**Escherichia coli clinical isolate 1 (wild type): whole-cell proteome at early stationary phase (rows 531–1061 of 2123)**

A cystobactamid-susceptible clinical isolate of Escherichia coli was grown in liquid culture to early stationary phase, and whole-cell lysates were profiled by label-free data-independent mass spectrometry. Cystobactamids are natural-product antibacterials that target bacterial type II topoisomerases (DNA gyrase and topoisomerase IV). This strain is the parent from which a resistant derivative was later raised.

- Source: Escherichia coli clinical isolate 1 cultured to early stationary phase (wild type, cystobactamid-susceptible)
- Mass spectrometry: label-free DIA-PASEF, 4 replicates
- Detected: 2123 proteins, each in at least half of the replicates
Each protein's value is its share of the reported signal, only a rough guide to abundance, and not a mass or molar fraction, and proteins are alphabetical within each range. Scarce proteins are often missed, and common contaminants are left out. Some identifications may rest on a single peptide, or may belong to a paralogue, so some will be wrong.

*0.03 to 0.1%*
ackA (Acetate kinase); atpC (ATP synthase epsilon chain); bfr (Bacterioferritin); cpxR (Transcriptional regulatory protein CpxR); dcyD (D-cysteine desulfhydrase); dtd (D-aminoacyl-tRNA deacylase); fbp (Fructose-1,6-bisphosphatase class 1); folP (Dihydropteroate synthase); fpr (Flavodoxin/ferredoxin--NADP reductase); ftsA (Cell division protein FtsA); ftsY (Signal recognition particle receptor FtsY); glcB (Malate synthase G); glyA (Serine hydroxymethyltransferase); hdhA (7alpha-hydroxysteroid dehydrogenase); hemC (Porphobilinogen deaminase); hupA (DNA-binding protein HU-alpha).
hyfG (Hydrogenase-4 component G); lptD (LPS-assembly protein LptD); miaA (tRNA dimethylallyltransferase); minD (Septum site-determining protein MinD); moeA (Molybdopterin molybdenumtransferase); mprA (Transcriptional repressor MprA); murI (Glutamate racemase); nagA (N-acetylglucosamine-6-phosphate deacetylase); narH (Respiratory nitrate reductase 1 beta chain); patA (Putrescine aminotransferase); pdxH (Pyridoxine/pyridoxamine 5'-phosphate oxidase); plsB (Glycerol-3-phosphate acyltransferase); pntB (NAD(P) transhydrogenase subunit beta); proC (Pyrroline-5-carboxylate reductase); purH (Bifunctional purine biosynthesis protein PurH); pxpC (5-oxoprolinase subunit C).
pyrG (CTP synthase); rbsB (Ribose import binding protein RbsB); rng (Ribonuclease G); rsmC (Ribosomal RNA small subunit methyltransferase C); sufB (Iron-sulfur cluster assembly protein SufB); tolQ (Tol-Pal system protein TolQ); uup (ATP-binding protein Uup); ydiH (Uncharacterized protein YdiH); yeaY (Uncharacterized lipoprotein YeaY); yiaD (Probable lipoprotein YiaD); yibA (Protein YibA); ynjB (Protein YnjB); ypfJ (Uncharacterized protein YpfJ).

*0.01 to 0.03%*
aaaT (L-amino acid N-acetyltransferase AaaT); aat (Leucyl/phenylalanyl-tRNA--protein transferase); aceB (Malate synthase A); acrB (Multidrug efflux pump subunit AcrB); add (Adenosine deaminase); adk (Adenylate kinase); agp (Glucose-1-phosphatase); ahr (Aldehyde reductase Ahr); alaA (Glutamate-pyruvate aminotransferase AlaA); alr (Alanine racemase, biosynthetic); amiA (N-acetylmuramoyl-L-alanine amidase AmiA); amiC (N-acetylmuramoyl-L-alanine amidase AmiC); ansA (L-asparaginase 1); aphA (Class B acid phosphatase); appA (Phytase AppA); apt (Adenine phosphoribosyltransferase); argP (HTH-type transcriptional regulator ArgP).
argS (Arginine--tRNA ligase); arnB (UDP-4-amino-4-deoxy-L-arabinose--oxoglutarate aminotransferase); aroB (3-dehydroquinate synthase); aroG (Phospho-2-dehydro-3-deoxyheptonate aldolase, Phe-sensitive); aroK (Shikimate kinase 1); artP (Arginine transport ATP-binding protein ArtP); asd (Aspartate-semialdehyde dehydrogenase); astC (Succinylornithine transaminase); avtA (Valine--pyruvate aminotransferase); baeR (Transcriptional regulatory protein BaeR); bamA (Outer membrane protein assembly factor BamA); bamB (Outer membrane protein assembly factor BamB); bamC (Outer membrane protein assembly factor BamC); barA (Signal transduction histidine-protein kinase BarA); bcsZ (Endoglucanase); betA (Oxygen-dependent choline dehydrogenase); betB (Betaine aldehyde dehydrogenase).
bglX (Periplasmic beta-glucosidase); bioD2 (ATP-dependent dethiobiotin synthetase BioD 2); bisC (Biotin sulfoxide reductase); bsmA (Lipoprotein BsmA); caiD (Carnitinyl-CoA dehydratase); casD (CRISPR system Cascade subunit CasD); cbpA (Curved DNA-binding protein); cca (Multifunctional CCA protein); ccmE (Cytochrome c-type biogenesis protein CcmE); cfa (Cyclopropane-fatty-acyl-phospholipid synthase); clcA (H(+)/Cl(-) exchange transporter ClcA); clpA (ATP-dependent Clp protease ATP-binding subunit ClpA); clpP (ATP-dependent Clp protease proteolytic subunit); cmk (Cytidylate kinase); cnu (OriC-binding nucleoid-associated protein); creA (Protein CreA); crfC (Clamp-binding protein CrfC).
crl (Sigma factor-binding protein Crl); cspA (Cold shock protein CspA); cysE (Serine acetyltransferase); cysI (Sulfite reductase [NADPH] hemoprotein beta-component); cytR (HTH-type transcriptional repressor CytR); dacA (D-alanyl-D-alanine carboxypeptidase DacA); dacC (D-alanyl-D-alanine carboxypeptidase DacC); ddlA (D-alanine--D-alanine ligase A); degP (Periplasmic serine endoprotease DegP); deoA (Thymidine phosphorylase); dgcP (Diguanylate cyclase DgcP); dgkA (Diacylglycerol kinase); dhaK (PEP-dependent dihydroxyacetone kinase, dihydroxyacetone-binding subunit DhaK); dhaL (PEP-dependent dihydroxyacetone kinase, ADP-binding subunit DhaL); dhaM (PEP-dependent dihydroxyacetone kinase, phosphoryl donor subunit DhaM); dkgA (Methylglyoxal reductase DkgA); dld (Quinone-dependent D-lactate dehydrogenase).
dmsA (Dimethyl sulfoxide reductase DmsA); dnaA (Chromosomal replication initiator protein DnaA); dnaC (Replicative helicase loader DnaC); dnaG (DNA primase); dnaJ (Chaperone protein DnaJ); dolP (Outer membrane lipoprotein DolP); dppA (Dipeptide-binding protein); dsbC (Thiol:disulfide interchange protein DsbC); dut (Deoxyuridine 5'-triphosphate nucleotidohydrolase); ecnB (Entericidin B); eco (Ecotin); emrA (Multidrug export protein EmrA); emtA (Endo-type membrane-bound lytic murein transglycosylase A); envC (Murein hydrolase activator EnvC); envZ (Sensor histidine kinase EnvZ); epmA (Elongation factor P--(R)-beta-lysine ligase); eptC (Phosphoethanolamine transferase EptC).
erpA (Iron-sulfur cluster insertion protein ErpA); eutC (Ethanolamine ammonia-lyase small subunit); exuR (Exu regulon transcriptional regulator); fabA (3-hydroxydecanoyl-[acyl-carrier-protein] dehydratase); fabH (Beta-ketoacyl-[acyl-carrier-protein] synthase III); fadI (3-ketoacyl-CoA thiolase FadI); fadL (Long-chain fatty acid transport protein); fdhD (Sulfur carrier protein FdhD); fdnG (Formate dehydrogenase, nitrate-inducible, major subunit); fdnH (Formate dehydrogenase, nitrate-inducible, iron-sulfur subunit); fecA (Fe(3+) dicitrate transport protein FecA); fepE (Ferric enterobactin transport protein FepE); fetA (Probable iron export ATP-binding protein FetA); fkpA (FKBP-type peptidyl-prolyl cis-trans isomerase FkpA); fmt (Methionyl-tRNA formyltransferase); fnr (Fumarate and nitrate reduction regulatory protein); focA (Formate channel FocA).
folD (Bifunctional protein FolD); folX (Dihydroneopterin triphosphate 2'-epimerase); fruB (Multiphosphoryl transfer protein); fsaA (Fructose-6-phosphate aldolase 1); ftsE (Cell division ATP-binding protein FtsE); ftsI (Peptidoglycan D,D-transpeptidase FtsI); ftsP (Cell division protein FtsP); ftsZ (Cell division protein FtsZ); fucI (L-fucose isomerase); fucO (Lactaldehyde reductase); fumB (Fumarate hydratase class I, anaerobic); galE (UDP-glucose 4-epimerase); galF (UTP--glucose-1-phosphate uridylyltransferase); galP (Galactose-proton symporter); galR (HTH-type transcriptional regulator GalR); galS (HTH-type transcriptional regulator GalS); galT (Galactose-1-phosphate uridylyltransferase).
garR (2-hydroxy-3-oxopropionate reductase); gatR (Putative galactitol utilization operon repressor); gcvH (Glycine cleavage system H protein); gdhA (NADP-specific glutamate dehydrogenase); ggaR (HTH-type transcriptional regulator GgaR); gldA (Glycerol dehydrogenase); glgA (Glycogen synthase); glgP (Glycogen phosphorylase); glk (Glucokinase); glnD (Bifunctional uridylyltransferase/uridylyl-removing enzyme); glnE (Bifunctional glutamine synthetase adenylyltransferase/adenylyl-removing enzyme); glnG (DNA-binding transcriptional regulator NtrC); glnQ (Glutamine transport ATP-binding protein GlnQ); gloA (Lactoylglutathione lyase); glpA (Anaerobic glycerol-3-phosphate dehydrogenase subunit A); glpB (Anaerobic glycerol-3-phosphate dehydrogenase subunit B); glpC (Anaerobic glycerol-3-phosphate dehydrogenase subunit C).
glpT (Glycerol-3-phosphate transporter); glpX (Fructose-1,6-bisphosphatase 1 class 2); glrR (Transcriptional regulatory protein GlrR); gltI (Glutamate/aspartate import solute-binding protein); gltL (Glutamate/aspartate import ATP-binding protein GltL); gmk (Guanylate kinase); gnsA (Protein GnsA); gntR (HTH-type transcriptional regulator GntR); gpmB (Probable phosphoglycerate mutase GpmB); greA (Transcription elongation factor GreA); grxC (Glutaredoxin 3); gshA (Glutamate--cysteine ligase); gshB (Glutathione synthetase); gss (Bifunctional glutathionylspermidine synthetase/amidase); guaA (GMP synthase [glutamine-hydrolyzing]); hchA (Protein/nucleic acid deglycase 1); helD (DNA helicase IV).
hemX (Protein HemX); hinT (Purine nucleoside phosphoramidase); hisC (Histidinol-phosphate aminotransferase); hisS (Histidine--tRNA ligase); hldD (ADP-L-glycero-D-manno-heptose-6-epimerase); hldE (Bifunctional protein HldE); hpt (Hypoxanthine phosphoribosyltransferase); hrpA (ATP-dependent RNA helicase HrpA); hscA (Chaperone protein HscA); hslO (33 kDa chaperonin); hspQ (Heat shock protein HspQ); htpX (Protease HtpX); hxpB (Hexitol phosphatase B); hypE (Carbamoyl dehydratase HypE); iaaA (Isoaspartyl peptidase); iap (Alkaline phosphatase isozyme conversion protein); ibpA (Small heat shock protein IbpA).
iclR (Transcriptional repressor IclR); ilvD (Dihydroxy-acid dehydratase); ilvY (HTH-type transcriptional regulator IlvY); intF (Prophage integrase IntF); iscU (Iron-sulfur cluster assembly scaffold protein IscU); ispA (Farnesyl diphosphate synthase); ispB (Octaprenyl diphosphate synthase); ispF (2-C-methyl-D-erythritol 2,4-cyclodiphosphate synthase); kbp (Potassium binding protein Kbp); kch (Voltage-gated potassium channel Kch); kdgR (HTH-type transcriptional regulator KdgR); kefF (Glutathione-regulated potassium-efflux system ancillary protein KefF); lapB (Lipopolysaccharide assembly protein B); ldcC (Constitutive lysine decarboxylase); lepB (Signal peptidase I); letB (Lipophilic envelope-spanning tunnel protein B); lexA (LexA repressor).
lldD (L-lactate dehydrogenase); lolB (Outer-membrane lipoprotein LolB); lolC (Lipoprotein-releasing system transmembrane protein LolC); lolE (Lipoprotein-releasing system transmembrane protein LolE); lplA (Lipoate-protein ligase A); lpoA (Penicillin-binding protein activator LpoA); lptC (Lipopolysaccharide export system protein LptC); lpxC (UDP-3-O-acyl-N-acetylglucosamine deacetylase); lysS (Lysine--tRNA ligase); maeA (NAD-dependent malic enzyme); mak (Fructokinase); map (Methionine aminopeptidase); marA (Multiple antibiotic resistance protein MarA); matP (Macrodomain Ter protein); mazG (Nucleoside triphosphate pyrophosphohydrolase); mdoH (Glucans biosynthesis glucosyltransferase H); metE (5-methyltetrahydropteroyltriglutamate--homocysteine methyltransferase).
metG (Methionine--tRNA ligase); metH (Methionine synthase); metJ (Met repressor); metL (Bifunctional aspartokinase/homoserine dehydrogenase 2); mglB (D-galactose/methyl-galactoside binding periplasmic protein MglB); mgsA (Methylglyoxal synthase); mgtA (Magnesium-transporting ATPase, P-type 1); minC (Septum site-determining protein MinC); mlaD (Intermembrane phospholipid transport system binding protein MlaD); mlaF (Intermembrane phospholipid transport system ATP-binding protein MlaF); mnmA (tRNA-specific 2-thiouridylase MnmA); mnmE (tRNA modification GTPase MnmE); mnmG (tRNA uridine 5-carboxymethylaminomethyl modification enzyme MnmG); moaB (Molybdenum cofactor biosynthesis protein B); moaC (Cyclic pyranopterin monophosphate synthase); modE (DNA-binding transcriptional dual regulator ModE); mpl (UDP-N-acetylmuramate--L-alanyl-gamma-D-glutamyl-meso-2,6-diaminoheptandioate ligase).
mppA (Periplasmic murein peptide-binding protein MppA); mreC (Cell shape-determining protein MreC); msbA (ATP-dependent lipid A-core flippase); msrP (Protein-methionine-sulfoxide reductase catalytic subunit MsrP); mtlA (PTS system mannitol-specific EIICBA component); mtlD (Mannitol-1-phosphate 5-dehydrogenase); mtnN (5'-methylthioadenosine/S-adenosylhomocysteine nucleosidase); mug (G/U mismatch-specific DNA glycosylase); murE (UDP-N-acetylmuramoyl-L-alanyl-D-glutamate--2,6-diaminopimelate ligase); murG (UDP-N-acetylglucosamine--N-acetylmuramyl-(pentapeptide) pyrophosphoryl-undecaprenol N-acetylglucosamine transferase); mutL (DNA mismatch repair protein MutL); mutS (DNA mismatch repair protein MutS); nadC (Nicotinate-nucleotide pyrophosphorylase [carboxylating]); nadK (NAD kinase); nagD (Ribonucleotide monophosphatase NagD); nanE (Putative N-acetylmannosamine-6-phosphate 2-epimerase); nanY (2,7-anhydro-N-acetylneuraminate hydratase).
narL (Nitrate/nitrite response regulator protein NarL); narY (Respiratory nitrate reductase 2 beta chain); nemA (N-ethylmaleimide reductase); nhaR (Transcriptional activator protein NhaR); nikA (Nickel-binding periplasmic protein); nirB (Nitrite reductase (NADH) large subunit); nlpA (Lipoprotein 28); nlpD (Murein hydrolase activator NlpD); nrdR (Transcriptional repressor NrdR); nuoB (NADH-quinone oxidoreductase subunit B); nuoI (NADH-quinone oxidoreductase subunit I); nupX/psuT (Putative nucleoside permease NupX); orn (Oligoribonuclease); osmC (Peroxiredoxin OsmC); otsA (Trehalose-6-phosphate synthase); otsB (Trehalose-6-phosphate phosphatase); pabB (Aminodeoxychorismate synthase component 1).
panB (3-methyl-2-oxobutanoate hydroxymethyltransferase); patZ (Peptidyl-lysine N-acetyltransferase PatZ); pcnB (Poly(A) polymerase I); pdhR (Pyruvate dehydrogenase complex repressor); pdxB (Erythronate-4-phosphate dehydrogenase); pdxI (Pyridoxine 4-dehydrogenase); pdxJ (Pyridoxine 5'-phosphate synthase); pepE (Peptidase E); pepN (Aminopeptidase N); pepQ (Xaa-Pro dipeptidase); pfkB (ATP-dependent 6-phosphofructokinase isozyme 2); pheA (Bifunctional chorismate mutase/prephenate dehydratase); phnC (Phosphonates import ATP-binding protein PhnC); phoB (Phosphate regulon transcriptional regulatory protein PhoB); pntA (NAD(P) transhydrogenase subunit alpha); potA (Spermidine/putrescine import ATP-binding protein PotA); potD (Spermidine/putrescine-binding periplasmic protein).
ppa (Inorganic pyrophosphatase); ppc (Phosphoenolpyruvate carboxylase); ppiB (Peptidyl-prolyl cis-trans isomerase B); ppiD (Periplasmic chaperone PpiD); ppk (Polyphosphate kinase); ppsR (Phosphoenolpyruvate synthase regulatory protein); ppx (Exopolyphosphatase); prc (Tail-specific protease); preA (NAD-dependent dihydropyrimidine dehydrogenase subunit PreA); prfA (Peptide chain release factor RF1); prfB (Peptide chain release factor RF2); prmB (Ribosomal protein uL3 glutamine methyltransferase); proA (Gamma-glutamyl phosphate reductase); proB (Glutamate 5-kinase); proV (Glycine betaine/proline betaine transport system ATP-binding protein ProV); pspA (Phage shock protein A); pspB (Phage shock protein B).
pspC (Phage shock protein C); pssA (CDP-diacylglycerol--serine O-phosphatidyltransferase PssA); pth (Peptidyl-tRNA hydrolase); ptrA (Protease 3); ptsH (Phosphocarrier protein HPr); ptsP (Phosphoenolpyruvate-dependent phosphotransferase system); purL (Phosphoribosylformylglycinamidine synthase); pyrC (Dihydroorotase); rapA (RNA polymerase-associated protein RapA); ravA (Regulatory ATPase RavA); rbsR (Ribose operon repressor); rclA (Probable pyridine nucleotide-disulfide oxidoreductase RclA); rcsB (Transcriptional regulatory protein RcsB); rdgC (Recombination-associated protein RdgC); recD (RecBCD enzyme subunit RecD); recG (ATP-dependent DNA helicase RecG); recJ (Single-stranded-DNA-specific exonuclease RecJ).
rfbB (dTDP-glucose 4,6-dehydratase 1); rfbD (dTDP-4-dehydrorhamnose reductase); rhlE (ATP-dependent RNA helicase RhlE); ribF (Bifunctional riboflavin kinase/FMN adenylyltransferase); rimM (Ribosome maturation factor RimM); rlmG (Ribosomal RNA large subunit methyltransferase G); rlmJ (Ribosomal RNA large subunit methyltransferase J); rlmL (Ribosomal RNA large subunit methyltransferase K/L); rlpA (Endolytic peptidoglycan transglycosylase RlpA); rluA (Dual-specificity RNA pseudouridine synthase RluA); rluB (Ribosomal large subunit pseudouridine synthase B); rluE (Ribosomal large subunit pseudouridine synthase E); rnb (Exoribonuclease 2); rnc (Ribonuclease 3); rnpA (Ribonuclease P protein component); rob (Right origin-binding protein); roxA (Ribosomal protein uL16 3-hydroxylase).
rpe (Ribulose-phosphate 3-epimerase); rph (Truncated inactive ribonuclease PH); rpmA (Large ribosomal subunit protein bL27); rpmI (Large ribosomal subunit protein bL35); rpoS (RNA polymerase sigma factor RpoS); rpoZ (DNA-directed RNA polymerase subunit omega); rraB (Regulator of ribonuclease activity B); rsd (Regulator of sigma D); rseB (Sigma-E factor regulatory protein RseB); rsmA (Ribosomal RNA small subunit methyltransferase A); rsmB (Ribosomal RNA small subunit methyltransferase B); rsmD (Ribosomal RNA small subunit methyltransferase D); rsmE (Ribosomal RNA small subunit methyltransferase E); rsmF (Ribosomal RNA small subunit methyltransferase F); rsmH (Ribosomal RNA small subunit methyltransferase H); rsmI (Ribosomal RNA small subunit methyltransferase I); rspR (HTH-type transcriptional repressor RspR).
rsxC (Ion-translocating oxidoreductase complex subunit C); rutR (HTH-type transcriptional regulator RutR); ruvB (Holliday junction branch migration complex subunit RuvB); sbcB (Exodeoxyribonuclease I); sdaC (Serine transporter SdaC); secA (Protein translocase subunit SecA); secF (Protein translocase subunit SecF); slt (Soluble lytic murein transglycosylase); slyX (Protein SlyX); smpB (SsrA-binding protein); smrB (Ribosome rescue factor SmrB); speD (S-adenosylmethionine decarboxylase proenzyme); spoT (Bifunctional (p)ppGpp synthase/hydrolase SpoT); ssb (Single-stranded DNA-binding protein); sseA (3-mercaptopyruvate sulfurtransferase); sthA (Soluble pyridine nucleotide transhydrogenase); sufD (Iron-sulfur cluster assembly protein SufD).
sufS (Cysteine desulfurase); surA (Chaperone SurA); tag (DNA-3-methyladenine glycosylase 1); tam (Trans-aconitate 2-methyltransferase); tatB (Sec-independent protein translocase protein TatB); tcyN (L-cystine transport system ATP-binding protein TcyN); tcyP (L-cystine transporter TcyP); tdcC (Threonine/serine transporter TdcC); tdk (Thymidine kinase); thiI (tRNA sulfurtransferase); thyA (Thymidylate synthase); tldD (Metalloprotease TldD); tolB (Tol-Pal system protein TolB); topB (DNA topoisomerase 3); torA (Trimethylamine-N-oxide reductase 1); treA (Periplasmic trehalase); treC (Trehalose-6-phosphate hydrolase).
treR (HTH-type transcriptional regulator TreR); trkA (Trk system potassium uptake protein TrkA); trmA (tRNA/tmRNA (uracil-C(5))-methyltransferase); trmH (tRNA (guanosine(18)-2'-O)-methyltransferase); trmJ (tRNA (cytidine/uridine-2'-O-)-methyltransferase TrmJ); trmL (tRNA (cytidine(34)-2'-O)-methyltransferase); trpB (Tryptophan synthase beta chain); truA (tRNA pseudouridine synthase A); truD (tRNA pseudouridine synthase D); tsaD (tRNA N6-adenosine threonylcarbamoyltransferase); tsx (Nucleoside-specific channel-forming protein Tsx); tyrR (HTH-type transcriptional regulatory protein TyrR); ubiE (Ubiquinone/menaquinone biosynthesis C-methyltransferase UbiE); ubiF (3-demethoxyubiquinol 3-hydroxylase); ubiI (2-octaprenylphenol hydroxylase); ubiX (Flavin prenyltransferase UbiX); ucpA (Oxidoreductase UcpA).
ugpQ (Glycerophosphodiester phosphodiesterase, cytoplasmic); uidR (HTH-type transcriptional regulator UidR); usg (USG-1 protein); uspF (Universal stress protein F); uvrC (UvrABC system protein C); uvrD (DNA helicase II); uvrY (Response regulator UvrY); uxuA (Mannonate dehydratase); waaC (Lipopolysaccharide heptosyltransferase 1); waaF (Lipopolysaccharide heptosyltransferase 2); waaY (Lipopolysaccharide core heptose(II) kinase WaaY); wecG (UDP-N-acetyl-D-mannosaminuronic acid transferase); xthA (Exodeoxyribonuclease III); yaaA (DNA-binding and peroxide stress resistance protein YaaA); yadG (Uncharacterized ABC transporter ATP-binding protein YadG); yaeH (UPF0325 protein YaeH); yafC (Uncharacterized HTH-type transcriptional regulator YafC).
yafJ (Putative glutamine amidotransferase YafJ); yafV (Omega-amidase YafV); yahK (Aldehyde reductase YahK); yaiL (Uncharacterized protein YaiL); yajG (Uncharacterized lipoprotein YajG); yajO (1-deoxyxylulose-5-phosphate synthase YajO); ybaA (Uncharacterized protein YbaA); ybaK (Cys-tRNA(Pro)/Cys-tRNA(Cys) deacylase YbaK); ybaY (Uncharacterized lipoprotein YbaY); ybdG (Mechanosensing system component YbdG); ybdM (Uncharacterized protein YbdM); ybeL (Uncharacterized protein YbeL); ybgA (Uncharacterized protein YbgA); ybgS (Uncharacterized protein YbgS); ybhB (UPF0098 protein YbhB); ybiU (Uncharacterized protein YbiU); ybiV (Sugar phosphatase YbiV).
ybjQ (UPF0145 protein YbjQ); yccX (Acylphosphatase); ycdX (Probable phosphatase YcdX); ycdY (Chaperone protein YcdY); ycfH (Uncharacterized metal-dependent hydrolase YcfH); ycgB (Uncharacterized protein YcgB); ychF (Ribosome-binding ATPase YchF); yciA (Acyl-CoA thioester hydrolase YciA); ydbK (Probable pyruvate-flavodoxin oxidoreductase); ydcF (Protein YdcF); ydcH (Uncharacterized protein YdcH); ydcL (Uncharacterized lipoprotein YdcL); ydcY (Uncharacterized protein YdcY); ydeN (Uncharacterized sulfatase YdeN); ydgA (Protein YdgA); ydiJ (D-2-hydroxyglutarate dehydrogenase); yeaH (UPF0229 protein YeaH).
yebF (Protein YebF); yecA (Uncharacterized protein YecA); yeeN (Probable transcriptional regulatory protein YeeN); yeeR (Inner membrane protein YeeR); yeeZ (Protein YeeZ); yegP (UPF0339 protein YegP); yfbR (5'-deoxynucleotidase YfbR); yfcG (Disulfide-bond oxidoreductase YfcG); yfgM (Ancillary SecYEG translocon subunit); yfiF (Uncharacterized tRNA/rRNA methyltransferase YfiF); ygdG (Flap endonuclease Xni); ygeA (Broad specificity amino-acid racemase YgeA); ygfX (Inner membrane protein YgfX); ygfZ (tRNA-modifying protein YgfZ); yggS (Pyridoxal phosphate homeostasis protein); ygiF (Inorganic triphosphatase); yhaJ (Probable HTH-type transcriptional regulator YhaJ).
yhbS (Uncharacterized N-acetyltransferase YhbS); yhbY (RNA-binding protein YhbY); yhcA (Uncharacterized fimbrial chaperone YhcA); yhdE (dTTP/UTP pyrophosphatase); yhhM (Uncharacterized protein YhhM); yhiI (Uncharacterized protein YhiI); yhjB (Putative HTH-type transcriptional regulator YhjB); yicH (AsmA family protein YicH); yidC (Membrane protein insertase YidC); yieP (Uncharacterized HTH-type transcriptional regulator YieP); yjaG (Uncharacterized protein YjaG); yjbQ (UPF0047 protein YjbQ); yjcE (Uncharacterized Na(+)/H(+) exchanger YjcE); yjdI (Uncharacterized protein YjdI); yjdJ (Uncharacterized protein YjdJ); yjdM (Protein YjdM); yjeI (Uncharacterized protein YjeI).
yjgM (Uncharacterized N-acetyltransferase YjgM); yjiA (Zinc chaperone YjiA); yjjI (Uncharacterized protein YjjI); yjjV (Uncharacterized metal-dependent hydrolase YjjV); ykgM (Large ribosomal subunit protein bL31B); ymdB (O-acetyl-ADP-ribose deacetylase); yoaB (RutC family protein YoaB); yqjE (Inner membrane protein YqjE); yraR (Putative NAD(P)-binding protein YraR); zipA (Cell division protein ZipA).